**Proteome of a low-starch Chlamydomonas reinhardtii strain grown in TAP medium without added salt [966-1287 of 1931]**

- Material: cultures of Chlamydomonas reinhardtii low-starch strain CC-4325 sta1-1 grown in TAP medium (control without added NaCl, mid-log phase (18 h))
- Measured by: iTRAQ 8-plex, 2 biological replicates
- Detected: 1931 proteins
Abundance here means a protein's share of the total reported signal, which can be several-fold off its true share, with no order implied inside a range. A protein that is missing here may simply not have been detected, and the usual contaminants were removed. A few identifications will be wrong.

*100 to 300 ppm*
- A8I7N8, 3-isopropylmalate dehydrogenase
- A8IQ05, Succinyl-CoA ligase subunit beta
- AAP1, Aspartyl aminopeptidase-like protein [A8IGM2]
- ACK2, Acetate kinase [A8IR49]
- ACLB1, ATP citrate lyase, subunit B [A8I8X8]
- ACS2, Acetyl CoA synthetase [A8JCQ8]
- AGK1, Acetylglutamate kinase-like protein [A8HPI1]
- AKC4, ABC-1-like kinase [A8HSC5]
- AP2M2, Mu2-Adaptin [A8JA80]
- ARSA1, ATPase ARSA1 [A8JGB0]
- arsM, Arsenite methyltransferase [K0BVM7]
- ASA6, Mitochondrial F1F0 ATP synthase associated 13.3 kDa protein [A8IAL8]
- ATP15, F1F0 ATP synthase epsilon subunit [A8ICT4]
- ATP1B, Mitochondrial F1F0 ATP synthase, alpha subunit [A8ID12]
- ATP5, Mitochondrial ATP synthase subunit 5, OSCP subunit [A8J3U9]
- ATPvD2, Vacuolar ATP synthase subunit D [A8J1Q1]
- BUG23, Basal body protein [A8I180]
- CBF5, Centromere/microtubule binding protein [A8IED9]
- CFAP20, Cilia- and flagella-associated protein 20 [A8IU92]
- CFAP53, Cilia- and flagella-associated protein 53 [A8IRJ7]
- CGL13, Predicted protein [A8HPY3]
- CGL28, RNA binding protein [A8IIL8]
- CGLD11, Predicted protein [A8JEU3]
- CHLREDRAFT_101411, Predicted protein [A8HM32]
- CHLREDRAFT_102354, Predicted protein [A8IW89]
- CHLREDRAFT_102512, Predicted protein [A8IX17]
- CHLREDRAFT_103066, Predicted protein [A8IYR7]
- CHLREDRAFT_103086, RAN binding protein, RANBP1 [A8IZW5]
- CHLREDRAFT_104111, Predicted protein [A8J2I8]
- CHLREDRAFT_104302, Sin3 complex component [A8J1N7]
- CHLREDRAFT_104388, Kinesin-like protein [A8J1B4]
- CHLREDRAFT_104431, Predicted protein [A8J2R7]
- CHLREDRAFT_104778, Predicted protein [A8J3Y3]
- CHLREDRAFT_105722, Kinesin-like protein [A8J955]
- CHLREDRAFT_106339, Predicted protein [A8JAQ8]
- CHLREDRAFT_11164, Thioredoxin-like protein [D3K371]
- CHLREDRAFT_112569, U5 snRNP-specific protein [A8HY75]
- CHLREDRAFT_115272, NSG1 protein [Q65Z22]
- CHLREDRAFT_115715, Predicted protein [A8ISE3]
- CHLREDRAFT_116897, Predicted protein [A8HP79]
- CHLREDRAFT_117224, mRNA cleavage and polyadenylation factor complex II subunit [A8IWM5]
- CHLREDRAFT_117386, Predicted protein [A8IWJ1]
- CHLREDRAFT_117550, Predicted protein [A8IUJ4]
- CHLREDRAFT_118038, Predicted protein [A8IZ29]
- CHLREDRAFT_120516, Predicted protein [A8J942]
- CHLREDRAFT_123147, Long-chain-fatty-acid--CoA ligase [A8JH58]
- CHLREDRAFT_123463, Predicted protein [A8JHP2]
- CHLREDRAFT_127560, 10-formyltetrahydrofolate synthetase [A8HRS5]
- CHLREDRAFT_132065, Short-chain dehydrogenase/reductase SDR [A8JBX4]
- CHLREDRAFT_134489, Uncharacterized protein [A8I775]
- CHLREDRAFT_136828, Predicted protein [A8HQY2]
- CHLREDRAFT_137973, Nucleotide-diphospho-sugar transferase domain-containing protein [A8J2E5]
- CHLREDRAFT_139405, Tyrosine--tRNA ligase [A8JAY5]
- CHLREDRAFT_141185, Uncharacterized protein [A8I9T9]
- CHLREDRAFT_141259, Predicted protein [A8IA91]
- CHLREDRAFT_141578, Predicted protein [A8I9M5]
- CHLREDRAFT_141843, Paf1 complex component [A8I4B1]
- CHLREDRAFT_143710, Predicted protein [A8HUK3]
- CHLREDRAFT_143889, Zygote-expressed homeodomain protein [B0F9V7]
- CHLREDRAFT_145123, Predicted protein [A8IR38]
- CHLREDRAFT_146160, Predicted protein [A8IUB8]
- CHLREDRAFT_146533, 3(2),5-bisphosphate nucleotidase [A8HQG9]
- CHLREDRAFT_147008, Predicted protein [A8HNY3]
- CHLREDRAFT_147682, EndoU domain-containing protein [A8IUR4]
- CHLREDRAFT_148919, Predicted protein [A8J0A9]
- CHLREDRAFT_148923, Predicted protein [A8J0B5]
- CHLREDRAFT_149072, Predicted protein [A8J3B2]
- CHLREDRAFT_149978, Uncharacterized protein [A8J4M8]
- CHLREDRAFT_150344, Predicted protein [A8J7H0]
- CHLREDRAFT_150866, Chalcone-flavanone isomerase [A8J6A8]
- CHLREDRAFT_151087, Prefoldin-related KE2-like protein [A8J814]
- CHLREDRAFT_151335, Glutaredoxin-like protein [A8J916]
- CHLREDRAFT_151947, Reticulon-like protein [A8JAH1]
- CHLREDRAFT_152481, Predicted protein [A8JBG0]
- CHLREDRAFT_152606, Predicted protein [A8JC03]
- CHLREDRAFT_152972, Predicted protein [A8JDF9]
- CHLREDRAFT_153995, Predicted protein [A8JFX8]
- CHLREDRAFT_154129, Predicted protein [A8JG54]
- CHLREDRAFT_154688, Predicted protein [A8JI40]
- CHLREDRAFT_156054, Protein kinase-like protein [A8I1J5]
- CHLREDRAFT_156203, Glycine-rich protein [A8HTG7]
- CHLREDRAFT_156884, Predicted protein [A8IRL5]
- CHLREDRAFT_157545, Plastid lipid-associated protein/fibrillin conserved domain-containing protein [A8IVP7]
- CHLREDRAFT_160735, Predicted protein [A8IA06]
- CHLREDRAFT_165854, RNA binding rRNA processing protein [A8IBR0]
- CHLREDRAFT_166267, Predicted protein [A8I804]
- CHLREDRAFT_166690, Predicted protein [A8I3E9]
- CHLREDRAFT_167053, Protein kinase C binding protein [A8HVN9]
- CHLREDRAFT_167136, Predicted protein [A8HW90]
- CHLREDRAFT_168365, Obg-like ATPase 1 [A8HR39]
- CHLREDRAFT_169281, Predicted protein [A8IIC7]
- CHLREDRAFT_169636, Methyltransferase type 11 domain-containing protein [A8IJL8]
- CHLREDRAFT_170031, Nucleosome assembly protein [A8IMS6]
- CHLREDRAFT_170116, Predicted protein [A8INI9]
- CHLREDRAFT_170820, SNF2 superfamily protein [A8ISE2]
- CHLREDRAFT_170899, Predicted protein [A8ISP2]
- CHLREDRAFT_170954, Predicted protein [A8ISW1]
- CHLREDRAFT_172202, Predicted protein [A8HNN9]
- CHLREDRAFT_172949, Predicted protein [A8IUN8]
- CHLREDRAFT_172967, Pyrroline-5-carboxylate reductase catalytic N-terminal domain-containing protein [A8IUR7]
- CHLREDRAFT_173432, Predicted protein [A8IYP3]
- CHLREDRAFT_174270, Predicted protein [A8J0A1]
- CHLREDRAFT_174364, Predicted protein [A8J0J6]
- CHLREDRAFT_174517, Predicted protein [A8J3L1]
- CHLREDRAFT_175534, Predicted protein [A8J496]
- CHLREDRAFT_175668, Predicted protein [A8J449]
- CHLREDRAFT_177670, Predicted protein [A8JAV0]
- CHLREDRAFT_178114, Predicted protein [A8JBZ7]
- CHLREDRAFT_178803, Nuclear pre-mRNA splicing factor, component of splicing factor 3b [A8JDP3]
- CHLREDRAFT_179052, Predicted protein [A8JDZ6]
- CHLREDRAFT_179211, Predicted protein [A8JEE6]
- CHLREDRAFT_180086, Predicted protein [A8JH81]
- CHLREDRAFT_180172, Nucleoside diphosphate kinase [A8JH12]
- CHLREDRAFT_180271, Predicted protein [A8JHG2]
- CHLREDRAFT_181777, Predicted protein [A8JKE8]
- CHLREDRAFT_181880, Nuclear ribonucleoprotein [A8IBU6]
- CHLREDRAFT_181993, Uncharacterized protein [A8IAJ4]
- CHLREDRAFT_182023, Uncharacterized protein [A8I8A6]
- CHLREDRAFT_182288, CBM20 domain-containing protein [A8HW77]
- CHLREDRAFT_182542, DNA damage inducible protein [A8HZC5]
- CHLREDRAFT_182692, Predicted protein [A8HSE5]
- CHLREDRAFT_182715, NAD(P)-binding domain-containing protein [A8HT63]
- CHLREDRAFT_183002, Uncharacterized protein [A8IJE5]
- CHLREDRAFT_183265, Predicted protein [A8IQW4]
- CHLREDRAFT_183374, Tubulin-specific chaperone A [A8ISI4]
- CHLREDRAFT_184901, Uncharacterized protein [A8J5D4]
- CHLREDRAFT_185073, Uncharacterized protein [A8J8Z0]
- CHLREDRAFT_185149, Uncharacterized protein [A8J9F7]
- CHLREDRAFT_185463, Predicted protein [A8JCW7]
- CHLREDRAFT_186014, Uncharacterized protein [A8JHV4]
- CHLREDRAFT_186574, Inositol-1-monophosphatase [A8I8K4]
- CHLREDRAFT_186854, Predicted protein [A8I450]
- CHLREDRAFT_187032, Predicted protein [A8HVT2]
- CHLREDRAFT_187997, Predicted protein [A8HTE5]
- CHLREDRAFT_188402, Predicted protein [A8IIN7]
- CHLREDRAFT_188464, Thiamine pyrimidine synthase [A8IGU4]
- CHLREDRAFT_188593, 2-C-methyl-D-erythritol 2,4-cyclodiphosphate synthase [A8IJL3]
- CHLREDRAFT_188892, Potential GTPase activation protein [A8INH1]
- CHLREDRAFT_189662, Carboxypeptidase [A8HP98]
- CHLREDRAFT_190192, Uncharacterized protein [A8HNT4]
- CHLREDRAFT_190349, Predicted protein [A8IVZ3]
- CHLREDRAFT_190440, Ferredoxin thioredoxin reductase, catalytic chain [A8IWK2]
- CHLREDRAFT_190461, Uncharacterized protein [A8IWP2]
- CHLREDRAFT_191208, Predicted protein [A8J0Q4]
- CHLREDRAFT_191396, Clathrin assembly factor-like protein [A8J082]
- CHLREDRAFT_191681, Predicted protein [A8J252]
- CHLREDRAFT_191800, Predicted protein [A8J1F7]
- CHLREDRAFT_192175, Uncharacterized protein [A8J525]
- CHLREDRAFT_192231, Predicted protein [A8J3Z5]
- CHLREDRAFT_192611, Predicted protein [A8J5K6]
- CHLREDRAFT_192647, Tryptophan--tRNA ligase, cytoplasmic [A8J5U1]
- CHLREDRAFT_192674, Predicted protein [A8J618]
- CHLREDRAFT_193039, Uncharacterized protein [A8J8I4]
- CHLREDRAFT_193202, Predicted protein [A8J9K1]
- CHLREDRAFT_193449, Predicted protein [A8JAL9]
- CHLREDRAFT_193614, Nascent polypeptide-associated complex subunit beta [A8JBX6]
- CHLREDRAFT_194485, Predicted protein [A8JEY8]
- CHLREDRAFT_194613, DJ-1/PfpI domain-containing protein [A8JFZ4]
- CHLREDRAFT_194669, Uncharacterized protein [A8JGL0]
- CHLREDRAFT_195065, Mitochondrial substrate carrier protein [A8JHJ5]
- CHLREDRAFT_195087, Predicted protein [A8JI39]
- CHLREDRAFT_195278, Predicted protein [A8JIW6]
- CHLREDRAFT_195581, RabGAP/TBC protein [A8JCA4]
- CHLREDRAFT_196378, Isomerase [A8J1Z2]
- CHLREDRAFT_205510, EF-Hand domain-containing thioredoxin [A8IXH4]
- CHLREDRAFT_206193, Stage V sporulation protein S [A8HXS7]
- CHLREDRAFT_24073, RuvB-like helicase [A8II71]
- CHLREDRAFT_38942, Predicted protein [A8HQS1]
- CHLREDRAFT_38989, Predicted protein [A8HVL4]
- CHLREDRAFT_39075, Predicted protein [A8JFL2]
- CHLREDRAFT_4738, WD40 repeat protein [A8J9Q3]
- CHLREDRAFT_54576, CR084 protein [Q84X70]
- CHLREDRAFT_56785, Predicted protein [A8IWJ6]
- CHLREDRAFT_79613, Single-stranded DNA binding protein Ssb-like OB fold domain-containing protein [A8IX19]
- CHLREDRAFT_80366, Predicted protein [A8J3I9]
- CHLREDRAFT_83258, Predicted protein [A8JI52]
- CHLREDRAFT_93395, Predicted protein [A8I7W2]
- CHLREDRAFT_93561, Predicted protein [A8I2B3]
- CHLREDRAFT_99287, Predicted protein [A8HRN8]
- CHLREDRAFT_99772, Predicted protein [A8IH75]
- CHLREDRAFT_99784, Predicted protein [A8IIE0]
- CLC1, Clathrin light chain [A8J7K1]
- CNK4, NIMA-related kinase 4 [Q6UPR2]
- CNX1E, Molybdopterin biosynthesis protein [Q2LGZ4]
- COPZ1, Zeta-cop, subunit of COP-I complex [A8JET7]
- COX12, Mitochondrial cytochrome c oxidase subunit [A8IN92]
- COX23, Cytochrome c oxidase assembly protein [A8JBX5]
- cox2b, Cytochrome c oxidase subunit II [Q9AU02]
- CPKG1, CGMP-dependent protein kinase [Q695H0]
- CPL8, CREG-like beta-barrel domain-containing protein [A8J605]
- CPLD35, Oxidoreductase-like protein [A8JHP0]
- CPLD48, DUF1499 domain-containing protein [A8JC47]
- CPLD49, Saccharopine dehydrogenase-like protein [A8JF72]
- CYN19-3, Peptidyl-prolyl cis-trans isomerase [A8HUU9]
- CYN20-3, Peptidyl-prolyl cis-trans isomerase [A8JDL5]
- DDB1, UV-damaged DNA binding complex subunit 1 protein [A8IB70]
- DHQS, 3-dehydroquinate synthase [A8J463]
- DNJ3, DnaJ-like protein [A8J675]
- DNJ8, DnaJ-like protein [A8HQN4]
- DPS1, Dihydrodipicolinate synthase [A8I3W3]
- DRC10, Dynein regulatory complex protein 10 [A8J0N6]
- DRC11, Dynein regulatory complex protein 11 [A8IHT2]
- EFG8, Elongation factor Tu [A8HXR2]
- EFP1, Organellar elongation factor P [A8JBF2]
- EIF2Aa, Eukaryotic initiation factor [A8IZE1]
- EIF2B, Eukaryotic initiation factor [A8JGW6]
- EIF2Bc, Eukaryotic initiation factor [A8JBU3]
- EIF3E, Eukaryotic translation initiation factor 3 subunit E [A8JGK5]
- EIF3K, Eukaryotic translation initiation factor 3 subunit K [A8JHW7]
- EIF3X, Hypothetical translation initiation factor [A8IML7]
- ELI4, Early light-inducible protein [A8J0S5]
- FAP127, Flagellar associated protein [A8JCA5]
- FAP22, Flagellar associated protein, qilin-like protein [A8J6F1]
- FAP25, Flagellar associated protein [A8ISN1]
- FAP31, Flagellar associated protein [A8JDM7]
- FAP36, Flagellar associated protein [A8IZX7]
- FKB15-4, Peptidyl-prolyl cis-trans isomerase [A8J740]
- FKB19, Peptidyl-prolyl cis-trans isomerase [A8IVN2]
- FLA8, Kinesin-like protein [A7LGV1]
- FPPS, Farnesyl diphosphate synthase [A8IX41]
- FTSH4, Membrane AAA-metalloprotease [A8HS40]
- FTSY, Chloroplast SRP receptor [A8J831]
- GAPN1, Glyceraldehyde 3-phosphate dehydrogenase, nonphosphorylating [A8IYT1]
- gdcH, Glycine decarboxylase complex subunit H [A8HYD5]
- GOS1, Qb-SNARE protein, Gos1/GS28-family [A8J213]
- GRX2, Glutaredoxin, CPYC type [A8IYH1]
- GRX6, Glutaredoxin, CGFS type [A8HN52]
- GSH1, Gamma-glutamylcysteine synthetase [A8IA77]
- h43, Fe-assimilating protein 1 [Q9LD42]
- HCP2, Hybrid-cluster protein [A8J091]
- HON1, Histone H1 [A8HRZ0]
- iar1, Kinesin-like protein [Q7X931]
- IFT46, Intraflagellar transport protein 46 [A2T2X4]
- IFT74, Intraflagellar transport protein 74 [Q6RCE1]
- IPB2, Importin beta [A8IUL5]
- KAS2, 3-oxoacyl-[acyl-carrier-protein] synthase [A8JCK1]
- LCI11, Low-CO2-inducible membrane protein [A8J8U0]
- LCI15, PRLI-interacting factor L [A8IS98]
- LCI23, Low-CO2-inducible protein [A8J225]
- LCYE, Chloroplast lycopene epsilon-cyclase [A8HWI0]
- LhcII-4, Light-harvesting chlorophyll-a/b binding protein LhcII-4 [Q93VE0]
- Lhl3, Lhc-like protein Lhl3 [Q5W9T2]
- LSM7, Small nuclear riboprotein, U6 sm-like protein [A8IFM6]
- MAA7, Tryptophan synthase beta [A8IFZ9]
- MAP2, Methionine aminopeptidase 2 [A8J9E6]
- MCCA, Methylcrotonoyl-CoA carboxylase alpha subunit [A8J979]
- MITC1, Mitochondrial carrier protein [A8JF47]
- MME1, NAD malic enzyme [A8HWC2]
- MME5, NADP malic enzyme [A8HPY0]
- MMP1, Autolysin [P31178]
- MTR4, DEAD-box family ATP dependent helicase [A8JGT9]
- ND5, NADH-ubiquinone oxidoreductase chain 5 [P08739]
- NOL1, NO synthase-like protein [A8I699]
- NOP14, Nucleolar protein [A8HXG8]
- NRX2, Nucleoredoxin 2 [A8I9J4]
- NSG11, NSG11 protein [Q65Z18]
- NUO7, NADH:ubiquinone oxidoreductase 49 kD subunit [Q6V9A8]
- NUO9, Putative NADH dehydrogenase subunit 9 [A8IHL3]
- NUOA8, NADH:ubiquinone oxidoreductase 12.5 kDa subunit [Q6V504]
- NUOB10, NADH:ubiquinone oxidoreductase 17.8 kDa subunit [Q6V505]
- NUOB13, Mitochondrial NADH:ubiquinone oxidoreductase 18 kDa subunit [Q6UKY3]
- NUOB14, NADH:ubiquinone oxidoreductase B14 subunit [Q6UKY9]
- NUOB22, NADH:ubiquinone oxidoreductase 14 kDa subunit [Q6UKY8]
- NUOB8, NADH:ubiquinone oxidoreductase 11 kDa subunit [Q6V9A9]
- NUOP5, Mitochondrial NADH:ubiquinone oxidoreductase 16 kDa subunit [Q6QAY0]
- ODA11, Dynein alpha chain, flagellar outer arm [Q39610]
- ODA4, Dynein beta chain, flagellar outer arm [Q39565]
- PAT1, Phosphate acetyltransferase [A8IQQ1]
- PBA2, Proteasome subunit beta type [A8IVY4]
- PFK1, Phosphofructokinase family protein [A8HX70]
- Pgp1, Phosphoglycolate phosphatase [Q948T5]
- PHC21, Cell wall protein pherophorin-C21 [A8I9N4]
- PHC4, Pherophorin-C4 protein [A8IYF5]
- PIN3, Peptidylprolyl isomerase [A8IU62]
- PLAP10, Plastid lipid associated protein [A8IRT4]
- PLSB1, Glycerol-3-phosphate acyltransferase [A8J0R2]
- PP1A, Serine/threonine-protein phosphatase [Q9XGU3]
- PRPL21, Plastid ribosomal protein L21 [A8IP00]
- PRX6, Thioredoxin dependent peroxidase [A8ICK6]
- PUF1, Puf protein [A8J591]
- PUL1, Pullulanase-type starch debranching enzyme [A8J6Y4]
- PYM1, Exon junction complex protein [A8J1Y0]
- risp, Cytochrome b-c1 complex subunit Rieske, mitochondrial [Q8HEB4]
- RNB1, 3-5 exoribonuclease [A8IX13]
- RPL15, Ribosomal protein L15 [A8I982]
- RPL17, Ribosomal protein L17 [A8HS59]
- RPL37, Ribosomal protein L37 [A8IBG1]
- RPN11, 26S proteasome regulatory subunit [A8HPA0]
- RPN2, 26S proteasome regulatory subunit [A8J6S7]
- RPN6, 26S proteasome regulatory subunit [A8I274]
- RPN8, 26S proteasome regulatory subunit [A8J8V5]
- RPS12, 40S ribosomal protein S12 [A8J9T0]
- RPS28, Ribosomal protein S28 [A8IKP1]
- RSZ22, SR protein factor [A8J4I2]
- Sbp, Chloroplast sulfate-binding protein [Q6QJE0]
- SCL27, SR protein factor [A8HUN2]
- SDH3, Succinate dehydrogenase subunit b560 [A8HPU2]
- SEC13, COP-II coat subunit [A8JD99]
- SMP1, Small nuclear ribonucleoprotein [A8I0E2]
- SMP3, Small nuclear ribonucleoprotein E [A8IYZ2]
- SMP4, Small nuclear ribonucleoprotein Sm D2 [A8I074]
- SNE1, Sugar nucleotide epimerase [A8HPS2]
- SPL8, U2 snRNP auxiliary factor, large subunit [A8J055]
- SRP68, Subunit of the signal recognition particle [A8HWK8]
- SRP72, Subunit of the signal recognition particle [A8JH66]
- SSS3, Soluble starch synthase, starch synthase III [A8HTQ6]
- SUI1A, Translation initiation protein [A8IP53]
- SUOX1, Sulfite oxidase [A8JEP4]
- SYK1, Lysine--tRNA ligase [A8IPE8]
- THO2, Oligoendopeptidase [A8HPZ8]
- TIG1, Chloroplast trigger factor [A8JD56]
- TIM13, Mitochondrial inner membrane translocase [A8J9H2]
- TIM44, Mitochondrial inner membrane translocase [A8J8N7]
- TOC34, Translocase of chloroplast 34 homolog, chloroplastic [A8HYJ1]
- UGP1, UDP-glucose pyrophosphorylase [A8ITF3]
- VAMP72, R-SNARE protein, VAMP72-family [A8IT75]
- VPS2A, Subunit of the ESCRT-III complex [A8J9U3]
- VPS35, Subunit of retromer complex [A8HQF0]
- VPS5A, Subunit of retromer complex [A8J216]
- VTI1, Qb-SNARE protein, VTI1-family [A8HTE8]
- XAB2, Transcription-coupled DNA repair protein [A8JHA4]
- YPTC5, GTP-binding protein YPTC5 [Q39573]